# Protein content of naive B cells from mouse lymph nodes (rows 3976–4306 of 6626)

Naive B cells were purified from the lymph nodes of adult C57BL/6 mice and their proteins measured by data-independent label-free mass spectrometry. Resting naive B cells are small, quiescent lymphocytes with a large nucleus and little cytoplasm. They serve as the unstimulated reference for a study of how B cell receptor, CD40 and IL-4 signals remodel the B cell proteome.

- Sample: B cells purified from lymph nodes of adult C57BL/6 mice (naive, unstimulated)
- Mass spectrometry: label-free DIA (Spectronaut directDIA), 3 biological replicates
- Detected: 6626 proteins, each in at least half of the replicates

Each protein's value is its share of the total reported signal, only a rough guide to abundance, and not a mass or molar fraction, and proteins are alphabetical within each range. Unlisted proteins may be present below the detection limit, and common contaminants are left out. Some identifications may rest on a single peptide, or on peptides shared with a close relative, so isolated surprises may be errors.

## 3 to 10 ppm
gene name	description
Abhd6	Monoacylglycerol lipase ABHD6
Abitram	Protein Abitram
Abl1	Tyrosine-protein kinase ABL1
Abt1	Activator of basal transcription 1
Acadsb	Short/branched chain specific acyl-CoA dehydrogenase, mitochondrial
Adam17	Disintegrin and metalloproteinase domain-containing protein 17
Adck1	AarF domain-containing protein kinase 1
Afg3l1	Mitochondrial inner membrane m-AAA protease component AFG3L1
Agpat2	1-acyl-sn-glycerol-3-phosphate acyltransferase beta
Ahdc1	Transcription factor Gibbin
Ankrd17	Ankyrin repeat domain-containing protein 17
Ano10	Anoctamin-10
Ap3m2	AP-3 complex subunit mu-2
Ap5b1	AP-5 complex subunit beta-1
Ap5z1	AP-5 complex subunit zeta-1
Apoo	MICOS complex subunit Mic26
Arl14ep	ARL14 effector protein
Armh3	Armadillo-like helical domain-containing protein 3
Atg16l2	Protein Atg16l2
Atg5	Autophagy protein 5
Atp11c	Phospholipid-transporting ATPase 11C
Atp1b1	Sodium/potassium-transporting ATPase subunit beta-1
Atp2c1	Calcium-transporting ATPase type 2C member 1
Atp6v1f	V-type proton ATPase subunit F
Atr	Serine/threonine-protein kinase ATR
Bcl2	Apoptosis regulator Bcl-2
Bdh1	D-beta-hydroxybutyrate dehydrogenase, mitochondrial
Bicral	BRD4-interacting chromatin-remodeling complex-associated protein-like
Bid	BH3-interacting domain death agonist
Brap	BRCA1-associated protein
Brms1l	Breast cancer metastasis-suppressor 1-like protein
Bsg	Basigin
Capn7	Calpain-7
Card19	Caspase recruitment domain-containing protein 19
Carnmt1	Carnosine N-methyltransferase
Cars2	Probable cysteine--tRNA ligase, mitochondrial
Casc3	Protein CASC3
Cbll1	E3 ubiquitin-protein ligase Hakai
Cbr3	Carbonyl reductase [NADPH] 3
Ccdc51	Mitochondrial potassium channel
Ccdc86	Coiled-coil domain-containing protein 86
Ccnl2	Cyclin-L2
Cdc42se2	CDC42 small effector protein 2
Cdkal1	Threonylcarbamoyladenosine tRNA methylthiotransferase
Cenpv	Centromere protein V
Cers2	Ceramide synthase 2
Cert1	Ceramide transfer protein
Cetn3	Centrin-3
Chmp2b	Charged multivesicular body protein 2b
Chrac1	Chromatin accessibility complex protein 1
Cib1	Calcium and integrin-binding protein 1
Cmtm7	CKLF-like MARVEL transmembrane domain-containing protein 7
Cnot6l	CCR4-NOT transcription complex subunit 6-like
Cnot7	CCR4-NOT transcription complex subunit 7
Cog3	Conserved oligomeric Golgi complex subunit 3
Cog6	Conserved oligomeric Golgi complex subunit 6
Coq9	Ubiquinone biosynthesis protein COQ9, mitochondrial
Cux1	Homeobox protein cut-like 1
Cxxc5	CXXC-type zinc finger protein 5
Cyth4	Cytohesin-4
Dapk3	Death-associated protein kinase 3
Dcaf5	DDB1- and CUL4-associated factor 5
Ddx54	ATP-dependent RNA helicase DDX54
Ddx59	Probable ATP-dependent RNA helicase DDX59
Dennd4a	E9Q8DENN/MADD domain containing 4A
Dennd6a	Protein DENND6A
Dglucy	D-glutamate cyclase, mitochondrial
Dhx40	Probable ATP-dependent RNA helicase DHX40
Dicer1	Endoribonuclease Dicer
Dnaaf5	Dynein axonemal assembly factor 5
Dnajb4	DnaJ homolog subfamily B member 4
Dop1b	Protein DOP1B
Dph2	2-(3-amino-3-carboxypropyl)histidine synthase subunit 2
Dph7	Diphthine methyltransferase
Dxo	Decapping and exoribonuclease protein
Dync1li2	Cytoplasmic dynein 1 light intermediate chain 2
Dynlt1	Dynein light chain Tctex-type 1
Ears2	Nondiscriminating glutamyl-tRNA synthetase EARS2, mitochondrial
Ecd	Protein ecdysoneless homolog
Ecsit	Evolutionarily conserved signaling intermediate in Toll pathway, mitochondrial
Ehbp1l1	EH domain-binding protein 1-like protein 1
Eif1ad	Probable RNA-binding protein EIF1AD
Eif2ak2	Interferon-induced, double-stranded RNA-activated protein kinase
Eif2ak4	eIF-2-alpha kinase GCN2
Emc3	ER membrane protein complex subunit 3
Epg5	Ectopic P granules protein 5 homolog
Ergic1	Endoplasmic reticulum-Golgi intermediate compartment protein 1
Ero1b	ERO1-like protein beta
Esf1	ESF1 homolog
F5	Coagulation factor V
Fahd2a	Oxaloacetate tautomerase Fahd2a, mitochondrial
Fam169b	Protein FAM169B
Fbln1	Fibulin-1
Fibp	Acidic fibroblast growth factor intracellular-binding protein
Fig4	Polyphosphoinositide phosphatase
Fkbp11	Peptidyl-prolyl cis-trans isomerase FKBP11
Fmo5	Flavin-containing monooxygenase 5
Fsaf1	40S small subunit processome assembly factor 1
Fxr2	RNA-binding protein FXR2
Gatb	Glutamyl-tRNA(Gln) amidotransferase subunit B, mitochondrial
Gba2	Non-lysosomal glucosylceramidase
Gcfc2	Intron Large complex component GCFC2
Gemin4	Q3Gem-associated protein 4
Get4	Golgi to ER traffic protein 4 homolog
Ghdc	GH3 domain-containing protein
Gle1	mRNA export factor GLE1
Glul	Glutamine synthetase
Glyctk	Glycerate kinase
Golph3l	Golgi phosphoprotein 3-like
Gosr2	Golgi SNAP receptor complex member 2
Gpaa1	GPI-anchor transamidase component GPAA1
Gpalpp1	GPALPP motifs-containing protein 1
Gpatch1	G patch domain-containing protein 1
Gpn1	GPN-loop GTPase 1
Gramd4	GRAM domain-containing protein 4
Gstk1	Glutathione S-transferase kappa 1
Gsto1	Glutathione S-transferase omega-1
Gstz1	Maleylacetoacetate isomerase
Gtf2h4	General transcription factor IIH subunit 4
Gtpbp3	5-taurinomethyluridine-[tRNA] synthase subunit GTPB3, mitochondrial
Gusb	Beta-glucuronidase
Haus3	HAUS augmin-like complex subunit 3
Haus7	HAUS augmin-like complex subunit 7
Heatr3	HEAT repeat-containing protein 3
Hgh1	Protein HGH1 homolog
Hmg20a	High mobility group protein 20A
Hscb	Iron-sulfur cluster co-chaperone protein HscB
Hspbap1	HSPB1-associated protein 1
Hus1	Checkpoint protein HUS1
Icam1	Intercellular adhesion molecule 1
Igfbp2	Insulin-like growth factor-binding protein 2
Inppl1	Phosphatidylinositol 3,4,5-trisphosphate 5-phosphatase 2
Ints12	Integrator complex subunit 12
Ipo8	Importin-8
Irgq	Immunity-related GTPase family Q protein
Kansl3	KAT8 regulatory NSL complex subunit 3
Kat2a	Histone acetyltransferase KAT2A
Kat6b	Histone acetyltransferase KAT6B
Kdm1b	Lysine-specific histone demethylase 1B
Kdm2b	Lysine-specific demethylase 2B
Kdm6a	Lysine-specific demethylase 6A
Klf13	Krueppel-like factor 13
Kras	GTPase KRas
Krit1	Krev interaction trapped protein 1
Kti12	Protein KTI12 homolog
Kyat1	Kynurenine--oxoglutarate transaminase 1
Lactb2	Endoribonuclease LACTB2
Larp4	La-related protein 4
Lgals3	Galectin-3
Lpcat2	Lysophosphatidylcholine acyltransferase 2
Lpp	Lipoma-preferred partner homolog
Maea	E3 ubiquitin-protein transferase MAEA
Man2b1	Lysosomal alpha-mannosidase
Man2b2	Epididymis-specific alpha-mannosidase
Map3k2	Mitogen-activated protein kinase kinase kinase 2
Map3k3	Mitogen-activated protein kinase kinase kinase 3
Mapk11	Mitogen-activated protein kinase 11
Mark3	MAP/microtubule affinity-regulating kinase 3
Med19	Mediator of RNA polymerase II transcription subunit 19
Mfsd10	Major facilitator superfamily domain-containing protein 10
Mink1	Misshapen-like kinase 1
Mlh1	DNA mismatch repair protein Mlh1
Mnat1	CDK-activating kinase assembly factor MAT1
Mob2	MOB kinase activator 2
Mrgbp	MRG/MORF4L-binding protein
Mrpl14	Large ribosomal subunit protein uL14m
Mrpl18	Large ribosomal subunit protein uL18m
Mrpl28	Large ribosomal subunit protein bL28m
Mrpl40	Large ribosomal subunit protein mL40
Mrpl45	Large ribosomal subunit protein mL45
Mrps15	Small ribosomal subunit protein uS15m
Mrps18b	Small ribosomal subunit protein mS40
Mrps26	Small ribosomal subunit protein mS26
Mrps28	Small ribosomal subunit protein bS1m
Mrps35	Small ribosomal subunit protein mS35
Mtmr1	Phosphatidylinositol-3-phosphate phosphatase MTMR1
Mtmr14	Phosphatidylinositol-3,5-bisphosphate 3-phosphatase MTMR14
Myadm	Myeloid-associated differentiation marker
Myh11	Myosin-11
Nbn	Nibrin
Ncoa2	Nuclear receptor coactivator 2
Ncoa6	Nuclear receptor coactivator 6
Ndc1	Nucleoporin NDC1
Ndufaf7	Protein arginine methyltransferase NDUFAF7, mitochondrial
Nfatc3	Nuclear factor of activated T-cells, cytoplasmic 3
Nfkbia	NF-kappa-B inhibitor alpha
Nme7	Nucleoside diphosphate kinase homolog 7
Npc1	NPC intracellular cholesterol transporter 1
Nqo2	Ribosyldihydronicotinamide dehydrogenase [quinone]
Nsa2	Ribosome biogenesis protein NSA2 homolog
Nsrp1	Nuclear speckle splicing regulatory protein 1
Nudcd2	NudC domain-containing protein 2
Numb	Protein numb homolog
ODAD3	Outer dynein arm-docking complex subunit 3
Odr4	Protein odr-4 homolog
Opa3	Optic atrophy 3 protein homolog
Orc3	Origin recognition complex subunit 3
Os9	Protein OS-9
Ovca2	Esterase OVCA2
P18528	Ig heavy chain V region 6.96
Paxip1	PAX-interacting protein 1
Pbxip1	Pre-B-cell leukemia transcription factor-interacting protein 1
Pdcd2	Programmed cell death protein 2
Pdzd8	PDZ domain-containing protein 8
Pex14	Peroxisomal membrane protein PEX14
Pfdn4	E9Q6Prefoldin subunit 4
Phf20l1	PHD finger protein 20-like protein 1
Phrf1	PHD and RING finger domain-containing protein 1
Pias4	E3 SUMO-protein ligase PIAS4
Pigu	GPI-anchor transamidase component PIGU
Pih1d1	PIH1 domain-containing protein 1
Pip5k1a	Phosphatidylinositol 4-phosphate 5-kinase type-1 alpha
Pnpo	Pyridoxine-5'-phosphate oxidase
Poc1b	POC1 centriolar protein homolog B
Pola1	DNA polymerase alpha catalytic subunit
Pola2	DNA polymerase alpha subunit B
Pold4	DNA polymerase delta subunit 4
Polr1e	DNA-directed RNA polymerase I subunit RPA49
Polr1f	DNA-directed RNA polymerase I subunit RPA43
Polr2k	DNA-directed RNA polymerases I, II, and III subunit RPABC4
Polr3f	DNA-directed RNA polymerase III subunit RPC6
Pou2af1	POU domain class 2-associating factor 1
Ppfia1	B2Ppfia1 protein
Ppm1m	Protein phosphatase 1M
Ppp4r3b	Serine/threonine-protein phosphatase 4 regulatory subunit 3B
Prkaca	cAMP-dependent protein kinase catalytic subunit alpha
Prkca	Protein kinase C alpha type
Prmt9	Protein arginine N-methyltransferase 9
Prpf18	Pre-mRNA-splicing factor 18
Prps1l1	Q32ribose-phosphate diphosphokinase
Psmg3	Proteasome assembly chaperone 3
Pstpip1	Proline-serine-threonine phosphatase-interacting protein 1
Ptcd2	Pentatricopeptide repeat-containing protein 2, mitochondrial
Pus10	tRNA pseudouridine synthase Pus10
Q8K039	Uncharacterized protein KIAA1143 homolog
Qtrt1	Queuine tRNA-ribosyltransferase catalytic subunit 1
Rab24	Ras-related protein Rab-24
Rab27a	Ras-related protein Rab-27A
Rab43	Ras-related protein Rab-43
Rabl6	Rab-like protein 6
Rad17	Cell cycle checkpoint protein RAD17
Rad9a	Cell cycle checkpoint control protein RAD9A
Ranbp10	Ran-binding protein 10
Ranbp9	Ran-binding protein 9
Rasgrp3	Q69MKIAA0846 protein
Rbl2	Retinoblastoma-like protein 2
Rbm45	RNA-binding protein 45
Rchy1	RING finger and CHY zinc finger domain-containing protein 1
Rfxap	Regulatory factor X-associated protein
Rhoh	Rho-related GTP-binding protein RhoH
Rhot2	Mitochondrial Rho GTPase 2
Rmdn1	Regulator of microtubule dynamics protein 1
Rpp14	Ribonuclease P protein subunit p14
Rpusd2	Pseudouridylate synthase RPUSD2
Rrp1b	Ribosomal RNA processing protein 1 homolog B
Rrp36	Ribosomal RNA processing protein 36 homolog
Rsrc2	Arginine/serine-rich coiled-coil protein 2
Sccpdh	Saccharopine dehydrogenase-like oxidoreductase
Sdcbp	Syntenin-1
Sec24a	Protein transport protein Sec24A
Selenbp1	Methanethiol oxidase
Senp1	Sentrin-specific protease 1
Serpind1	Heparin cofactor 2
Sh3bp2	SH3 domain-binding protein 2
Sirt1	NAD-dependent protein deacetylase sirtuin-1
Slamf6	SLAM family member 6
Slc25a19	Mitochondrial thiamine pyrophosphate carrier
Slc39a7	Zinc transporter SLC39A7
Smap1	Stromal membrane-associated protein 1
Smg7	Nonsense-mediated mRNA decay factor SMG7
Smg9	Nonsense-mediated mRNA decay factor SMG9
Smpd2	Sphingomyelin phosphodiesterase 2
Smug1	Single-strand selective monofunctional uracil DNA glycosylase
Sord	Sorbitol dehydrogenase
Spast	Spastin
Spi1	Transcription factor PU.1
Spout1	28S rRNA (uridine-N(3))-methyltransferase
Sra1	Steroid receptor RNA activator 1
Srp19	Signal recognition particle 19 kDa protein
Ssh1	Protein phosphatase Slingshot homolog 1
Stard10	START domain-containing protein 10
Stx6	Syntaxin-6
Stxbp5	Syntaxin-binding protein 5
Sun1	SUN domain-containing protein 1
Suox	Sulfite oxidase, mitochondrial
Surf2	Surfeit locus protein 2
Syvn1	E3 ubiquitin-protein ligase synoviolin
Taf9	Transcription initiation factor TFIID subunit 9
Tbce	Tubulin-specific chaperone E
Tgfb1	Transforming growth factor beta-1 proprotein
Tgfbr2	TGF-beta receptor type-2
Thada	tRNA (32-2'-O)-methyltransferase regulator THADA
Thumpd2	U6 snRNA (guanine-N(2))-methyltransferase THUMPD2
Tma16	Translation machinery-associated protein 16
Tmem126a	Transmembrane protein 126A
Tmem168	Transmembrane protein 168
Tmem201	Transmembrane protein 201
Tmem87a	Transmembrane protein 87A
Tmf1	TATA element modulatory factor
Top3b	DNA topoisomerase 3-beta-1
Tpk1	Thiamine pyrophosphokinase 1
Tpp1	Tripeptidyl-peptidase 1
Trappc9	Trafficking protein particle complex subunit 9
Trim30a	Tripartite motif-containing protein 30A
Tsen34	tRNA-splicing endonuclease subunit Sen34
Tsr2	Pre-rRNA-processing protein TSR2 homolog
Ttc39b	Tetratricopeptide repeat protein 39B
Ttc4	Tetratricopeptide repeat protein 4
Tubgcp4	Gamma-tubulin complex component 4
Txnl4a	Thioredoxin-like protein 4A
Ubap2	Ubiquitin-associated protein 2
Ube2l6	Ubiquitin/ISG15-conjugating enzyme E2 L6
Ubqln4	Ubiquilin-4
Ulk3	Serine/threonine-protein kinase ULK3
Use1	Vesicle transport protein USE1
Usf2	Upstream stimulatory factor 2
Usp34	Ubiquitin carboxyl-terminal hydrolase 34
Vps37b	Vacuolar protein sorting-associated protein 37B
Vps72	Vacuolar protein sorting-associated protein 72 homolog
Wars2	Tryptophan--tRNA ligase, mitochondrial
Wdr89	WD repeat-containing protein 89
Yeats4	YEATS domain-containing protein 4
Yju2	Splicing factor YJU2
Ythdf1	YTH domain-containing family protein 1
Zbtb11	Zinc finger and BTB domain-containing protein 11
Zbtb14	Zinc finger and BTB domain-containing protein 14
Zfx	Zinc finger X-chromosomal protein
Zgpat	Zinc finger CCCH-type with G patch domain-containing protein
Zmym4	Zinc finger MYM-type protein 4
Znf280d	Zinc finger protein 280D
Znf771	Zinc finger protein 771